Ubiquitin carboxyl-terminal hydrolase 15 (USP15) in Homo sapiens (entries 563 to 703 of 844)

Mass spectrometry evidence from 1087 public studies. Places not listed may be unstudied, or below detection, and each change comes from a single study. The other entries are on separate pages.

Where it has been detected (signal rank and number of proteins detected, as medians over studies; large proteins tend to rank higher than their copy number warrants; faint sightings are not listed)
• sperm	no. 2700 of 5000 (4 studies, 2100 to 3400)
• endothelial colony forming cells	no. 3400 of 8300 (1 study)
• blood outgrowth endothelial cells	no. 3400 of 8300 (1 study)
• QH cells	no. 2200 of 3500 (1 study)
• frontal cortex	no. 2400 of 4100 (3 studies, 1500 to 3600)
• cardiac microtissue	no. 2200 of 3300 (1 study)
• iPSC-derived dopaminergic neurons	no. 3500 of 8800 (1 study)
• liver endothelial cells	no. 3500 of 8400 (1 study)
• adipocytes	no. 2300 of 3700 (2 studies, 1600 to 3000)
• kidney	no. 2400 of 3900 (5 studies, 1100 to 2500)
• EBC-1 cells	no. 3200 of 7100 (1 study)
• NCI-H838 cells	no. 2100 of 3100 (1 study)
• T-REx-293 cells	no. 3200 of 7100 (2 studies, 2000 to 4400)
• dentate gyrus	no. 2700 of 4900 (1 study)
• 143B cells	no. 2600 of 4500 (1 study)
• N/TERT-1 keratinocytes	no. 3200 of 6900 (1 study)
• CCRF-CEM cells	no. 2300 of 3600 (1 study)
• IMR-32 cells	no. 2200 of 3200 (1 study)
• Calu-3 cells	no. 3300 of 7400 (2 studies, 3100 to 3500)
• SW48 cells	no. 2200 of 3400 (1 study)
• colon	no. 2600 of 4600 (4 studies, 720 to 3100)
• pancreatic stroma	no. 2800 of 5300 (1 study)
• heart	no. 2500 of 4300 (2 studies, 2100 to 3000)
• trophectoderm-like cells	no. 3600 of 8600 (1 study)
• RPTEC/TERT1 cells	no. 2400 of 4000 (1 study)
• SK-MEL-2 cells	no. 3100 of 6600 (1 study)
• iPSC-derived cardiomyocytes	no. 3100 of 6400 (4 studies, 2600 to 4300)
• spleen	no. 2200 of 3200 (1 study)
• HCT-15 cells	no. 3000 of 5900 (2 studies, 1900 to 4100)
• urinary bladder	no. 2700 of 4600 (1 study)
• KARPAS-45 cells	no. 2300 of 3400 (1 study)
• A375R cells	no. 3000 of 5600 (1 study)
• pancreas	no. 3100 of 6200 (3 studies, 1600 to 3500)
• neurons	no. 3000 of 5800 (1 study)
• DKFZ-BT40 cells	no. 3000 of 5600 (1 study)
• proximal tubular epithelial cells	no. 3200 of 6400 (1 study)
• cerebral organoids	no. 3300 of 6800 (5 studies, 2700 to 4200)
• iPSC-derived astrocytes	no. 3400 of 6900 (2 studies, 2700 to 4000)
• Expi293F cells	no. 2400 of 3400 (1 study)
• anterior lens capsule	no. 3000 of 5500 (1 study)
• SK-N-SH cells (Homo sapiens with Severe acute respiratory syndrome coronavirus 2)	no. 2800 of 4600 (1 study)
• patient-derived tumoroids	no. 3300 of 6600 (1 study)
• hepatocytes	no. 2700 of 4500 (5 studies, 2100 to 3600)
• OVCAR-3 cells	no. 3800 of 8700 (2 studies, 2800 to 4800)
• induced hepatocytes	no. 3200 of 5900 (1 study)
• NCI-H2030 cells	no. 3100 of 5600 (2 studies, 2500 to 3700)
• double-positive cells	no. 3200 of 5800 (1 study)
• HMC3 cells	no. 3800 of 8100 (2 studies, 2300 to 5200)
• naive pluripotent stem cells	no. 2700 of 4300 (1 study)
• NIH:OVCAR-3 cells	no. 2900 of 4900 (1 study)
• temporal cortex	no. 2900 of 4800 (2 studies, 2800 to 3000)
• chronic lymphocytic leukemia cells	no. 2600 of 3800 (3 studies, 1800 to 2900)
• occipital artery	no. 2700 of 4200 (1 study)
• neural progenitor cells	no. 3600 of 7300 (3 studies, 3600 to 4300)
• blastocyst	no. 3200 of 5800 (1 study)
• iPSC-derived cardiac cells	no. 3500 of 6800 (1 study)
• MDA-MB-415 cells	no. 2700 of 4000 (1 study)
• NCI-H292 cells	no. 3300 of 6000 (1 study)
• OV81.2 cells	no. 3600 of 7200 (1 study)
• brain	no. 3200 of 5700 (2 studies, 3000 to 3500)
• iPSC-derived cardioids	no. 2900 of 4600 (1 study)
• colorectal adenoma	no. 3100 of 5200 (2 studies, 2900 to 3300)
• glioma stem cells	no. 4100 of 8500 (2 studies, 2500 to 5700)
• hESC-derived organoids	no. 3800 of 7200 (1 study)
• RCC4 cells	no. 3500 of 6300 (1 study)
• temporal artery	no. 2900 of 4200 (1 study)
• A549-ACE2 cells (Homo sapiens with Severe acute respiratory syndrome-related coronavirus)	no. 3400 of 5700 (1 study)
• neural stem cells	no. 4100 of 8400 (2 studies, 3900 to 4400)
• iPSC-derived midbrain dopaminergic neurons	no. 3700 of 6800 (2 studies, 3300 to 4200)
• OVSAHO cells	no. 3200 of 5000 (1 study)
• H9 embryonic stem cells	no. 3100 of 4600 (1 study)
• high-grade glioma	no. 3100 of 4600 (1 study)
• telencephalic organoids	no. 3600 of 5900 (1 study)
• BT40 cells	no. 3200 of 4600 (1 study)
• KURAMOCHI cells	no. 3300 of 5100 (1 study)
• DKFZ-BT66 cells	no. 3600 of 5700 (1 study)
• CaOV3 cells	no. 3400 of 5000 (1 study)
• LPS141 cells	no. 3900 of 6600 (1 study)
• craniopharyngioma	no. 3400 of 5300 (1 study)
• transplanted colon organoids	no. 3300 of 4700 (1 study)
• iPSC-derived midbrain progenitor cells	no. 3900 of 6700 (1 study)
• IMR-90 cells	no. 4200 of 7500 (1 study)
• hippocampal graft (Homo sapiens with Mus musculus)	no. 4300 of 7600 (1 study)
• mammary xenograft tumor (Homo sapiens with Mus musculus)	no. 4400 of 8100 (1 study)
• jejunal enterocytes	no. 3900 of 6200 (1 study)
• VL-17A cells	no. 3900 of 6100 (1 study)
• jejunal mucosa	no. 4000 of 6400 (1 study)
• jejunal enteroids	no. 4100 of 6700 (1 study)
• skin tumor	no. 4400 of 6500 (1 study)

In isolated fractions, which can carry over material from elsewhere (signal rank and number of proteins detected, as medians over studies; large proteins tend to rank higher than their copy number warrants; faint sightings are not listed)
• fibroblasts, cytosol	no. 340 of 6100 (1 study)
• fibroblasts, cytosol (Homo sapiens with Murine respirovirus)	no. 340 of 5900 (1 study)
• red blood cells, membranes	no. 150 of 1100 (1 study)
• K562 cells, NP-40-soluble fraction	no. 390 of 5400 (1 study)
• MHCCLM3 cells, extracellular vesicles	no. 310 of 1500 (1 study)
• MCF-7 cells, extracellular vesicles	no. 420 of 2000 (1 study)
• Huh7 cells, cytoplasm	no. 750 of 5700 (1 study)
• neutrophils, cytosol	no. 390 of 1500 (1 study)
• MHCC97L cells, extracellular vesicles	no. 410 of 1500 (1 study)
• K562 cells, lysosomal insoluble fraction	no. 670 of 3600 (1 study)
• HBEC34-KT cells, culture medium	no. 900 of 5000 (1 study)
• blood plasma, depleted of abundant proteins	no. 600 of 2200 (1 study)
• HEK293 cells, cytosol	no. 800 of 3500 (1 study)
• KM12L4a cells, culture medium	no. 790 of 2700 (1 study)
• HEK293T cells, microsomes	no. 1400 of 6400 (1 study)
• LS1034 cells, culture medium	no. 1500 of 5700 (1 study)
• HEK293F cells, cytoplasm	no. 1700 of 5700 (1 study)

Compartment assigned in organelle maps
• cytosol	U2OS cells, Flp-In 293 cells, iPSC-CMs, CFBE41o- cells, A549 cells
• cytosol, including cytoskeleton	HCC827 cells, NCI-H322 cells

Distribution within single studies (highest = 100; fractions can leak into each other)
• Kupffer cells 100, liver sinusoidal endothelial cells 60, hepatic stellate cells 58, hepatocytes 17
• foreskin fibroblasts 100, induced pluripotent stem cells 53, embryoid bodies 46
• RKO cells 100, HT-29 cells 41, induced pluripotent stem cells 39
• UT-7 cells 100, SET-2 cells 76, SD-1 cells 56, MM6 cells 49, down to SKM-1 cells 2
• SK-MEL-1 cells 100, A375 cells 46, G-361 cells 45, RPMI-7951 cells 36, down to SK-MEL-3 cells 30
• BE-13 cells 100, TALL-104 cells 92, PEER cells 88, COG-LL-356h cells 75, down to MHH-CALL-2 cells 30
• SK-N-AS cells 100, HEK293T cells 85, CAL-33 cells 82, Jurkat cells 43
• HuH-1 cells 100, HLE cells 88, PLC/PRF/5 cells 74, HuH-6 cells 59, down to HepG2 cells 31
• K562 cells 100, BLM cells 86, MCF7 cells 48, SK-MEL-147 cells 45, down to Jurkat cells 23
• AsPC-1 cells 100, Panc 10.05 cells 79, PANC-1 cells 68, HPAC cells 58, down to MIA PaCa-2 cells 39
• K562 cells 100, MCF7 cells 44, RKO cells 37, U2OS cells 31, down to Jurkat cells 8
• HuH-1 cells 100, HLE cells 88, PLC/PRF/5 cells 74, Huh-6 cells 59, down to HepG2 cells 30
• JHOC-5 cells 100, ES-2 cells 91, SK-OV-3 cells 88, IGROV1 cells 79, down to CaOV3 cells 46
• fractions of neural stem cells: cytosol 100, whole 85, nucleus 37
• K562 cells 100, MOLM-16 cells 69, NOMO-1 cells 50
• fractions of HEK293T cells: whole 100, microsomes 57, REEP5-positive ER membrane vesicles 22
• fractions of HEK293T cells: whole 100, microsomes 68, SEC61b-positive ER membrane vesicles 50
• fractions of MDA-MB-231 cells: large extracellular vesicles 100, small extracellular vesicles 81, blebbisomes 54, motile vesicles 48

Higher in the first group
• PeS-9 (4 µM, 48 h) vs DMSO vehicle [human 22Rv1 prostate cancer cells]: quantified only in PeS-9 48 h (n=3)
• CR-1-31-B (10 nM, 36 h) vs DMSO [BRAF-inhibitor-resistant human A375R melanoma cells selected with PLX4032]: 1.5x (n=4)
• IFN-beta deltaS13 10x vs mock [human A549 lung epithelial cells carrying an ISG15-promoter Renilla reporter (AIR cells)]: 1.5x (n=3)
• EBV infection (4 days) vs uninfected [primary B cells isolated from human peripheral blood and cultured]: 1.6x (n=3)
• EBV infection (7 days) vs uninfected [primary B cells isolated from human peripheral blood and cultured]: 1.5x (n=3)
• EBV infection (14 days) vs uninfected [primary B cells isolated from human peripheral blood and cultured]: 1.5x (n=3)
• EBV infection (28 days) vs uninfected [primary B cells isolated from human peripheral blood and cultured]: 1.4x (n=3)
• TNFa-mix vs untreated [human Caco-2 cells]: 1.5x (n=6)
• SARS-CoV-2 infection (24 h) vs mock [human Calu-3 cells]: 1.6x (n=3)
• day 120 vs day 0 of differentiation [human cerebral organoids derived from stem cells]: 1.6x (n=4)
• doxycycline-induced EWSR1-FLI1 knockdown vs untreated [human CHLA-10 Ewing sarcoma cells with doxycycline-inducible EWSR1-FLI1 shRNA]: 1.8x (n=3)
• USP18 knockout vs wild type, both treated with IFN [human HAP1 cells]: 1.5x (n=3)
• IFNα2a vs untreated, in USP18 knockout [human HAP1 cells]: 2.4x (n=3)
• MG132 vs DMSO in complete medium [human HEK293T cells]: 1.6x (n=4)
• MG132 vs DMSO in cysteine-free medium [human HEK293T cells]: 2.1x (n=4)